# PPP1R1C – Protein phosphatase 1 regulatory subunit 1C, Homo sapiens [Q8WVI7]

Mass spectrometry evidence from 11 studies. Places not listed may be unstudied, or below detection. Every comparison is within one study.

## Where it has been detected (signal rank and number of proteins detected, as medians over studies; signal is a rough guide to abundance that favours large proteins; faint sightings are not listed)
MD55A3 cells; #1100 of 7700 (1 study)
iPSC-derived neurons; #3200 of 7500 (2 studies, 720 to 5600)
induced neurons; #3600 of 8700 (2 studies, 2400 to 4800)
left ventricle; #3200 of 5800 (2 studies, 2700 to 3700)

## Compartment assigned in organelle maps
cytosol; iNeurons

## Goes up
Ngn2-induced neurons (18 days) vs hiPSCs, in human hiPSC-derived Ngn2-induced neurons vs human hiPSCs: 280-fold (n=2)
day 7 of neuronal induction vs undifferentiated iPSCs, in human iPSC-derived cells carrying doxycycline-inducible NGN2, cultured feeder-free: quantified only in Day 7 neurons (n=3)
day 14 of neuronal induction vs undifferentiated iPSCs, in human iPSC-derived cells carrying doxycycline-inducible NGN2, cultured feeder-free: quantified only in Day 14 neurons (n=3)
day 15 of differentiation vs day 0, wild type, in human LUHMES cells differentiated towards neurons in culture: quantified only in WT day 15 (n=3)
8 days vs 0 min of differentiation, in human pluripotent stem cells differentiating into cerebral organoids: 7-fold (n=4)

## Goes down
H1N1 (MOI 5, 5 days) vs mock infection, in human iPSC-derived (KOLF2.1J) neurons differentiated for 21 days: 1.6-fold (n=3)
HSV-1 (MOI 1, 5 days) vs mock infection, in human iPSC-derived (KOLF2.1J) neurons differentiated for 21 days: 1.9-fold (n=3)

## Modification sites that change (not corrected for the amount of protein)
S72 phosphorylation (Q8WVI7): 10% serum (10 min) vs untreated, in human ML-1 cells: 2.6-fold higher (n=4)
T34 phosphorylation (Q8WVI7): 10% serum (10 min) vs untreated, in human ML-1 cells: 2.2-fold lower (n=4)